== SBT3.5 Subtilisin-like protease SBT3.5 in Arabidopsis thaliana ==

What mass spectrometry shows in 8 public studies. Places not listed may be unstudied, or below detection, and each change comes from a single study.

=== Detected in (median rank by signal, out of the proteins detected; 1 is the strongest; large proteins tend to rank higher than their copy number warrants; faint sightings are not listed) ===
  root	rank 2800 of 6600 (3 studies, 550 to 5200)
  leaf	rank 2800 of 4300 (1 study)

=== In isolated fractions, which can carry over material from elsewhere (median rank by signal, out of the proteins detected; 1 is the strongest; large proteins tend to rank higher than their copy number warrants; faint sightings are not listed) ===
  leaf apoplast, apoplastic fluid (Arabidopsis thaliana with Albugo laibachii)	rank 420 of 2000 (1 study)
  leaf apoplast, apoplastic fluid (Arabidopsis thaliana with Albugo candida)	rank 480 of 2000 (1 study)

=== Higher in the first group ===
  leaves of mature rosette of Arabidopsis thaliana; ciaf1-1 mutant vs wild type Col-0: 2× (n=2)
  apoplastic fluid from leaves of Arabidopsis thaliana; Albugo candida Nc2 infection (10 days) vs uninfected: 6× (n=3)
  whole Arabidopsis thaliana plants; var1-1 mutant vs wild type, under cold stress at 12 °C: quantified only in var1 cold (n=3)
  Arabidopsis thaliana plants; nitrogen starvation vs control with nitrogen, in atg5 knockout: 2.1× (n=4)
  Arabidopsis thaliana plants; nitrogen starvation vs control with nitrogen, in atg7 knockout: 7× (n=4)
  Arabidopsis thaliana plants; nitrogen starvation vs control with nitrogen, in atg8 nine-gene mutant: 4.4× (n=4)

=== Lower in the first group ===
  roots of Arabidopsis thaliana seedlings; G. diazotrophicus PAL5 volatiles (21 days) vs no volatiles: 2.5× (n=3)